**Methylcrotonoyl-CoA carboxylase subunit alpha, mitochondrial (MCCC1), Bos taurus [E1BGC1]**

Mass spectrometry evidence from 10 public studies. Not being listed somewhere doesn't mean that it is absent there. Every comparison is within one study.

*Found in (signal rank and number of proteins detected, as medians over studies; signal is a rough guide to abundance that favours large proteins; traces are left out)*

- kidney: #330 of 5200 (1 study)
- arcuate nucleus: #580 of 4300 (1 study)
- rumen epithelium: #1000 of 3000 (1 study)
- anterior pituitary: #1200 of 3800 (1 study)
- cumulus cells: #1200 of 2100 (1 study)
- sperm: #1300 of 2500 (1 study)
- granulosa cells: #2400 of 4100 (1 study)
- myoblasts: #2800 of 4800 (1 study)
- testis: #2700 of 4400 (1 study)

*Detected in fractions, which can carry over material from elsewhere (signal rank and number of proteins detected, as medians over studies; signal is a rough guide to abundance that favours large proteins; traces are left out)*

- heart, mitochondria: #400 of 3500 (1 study)

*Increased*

- conventional differentiation medium vs undifferentiated myoblasts in myoblast medium — primary bovine myoblast lines derived from skeletal muscle and expanded in culture — 1.7x (n=2)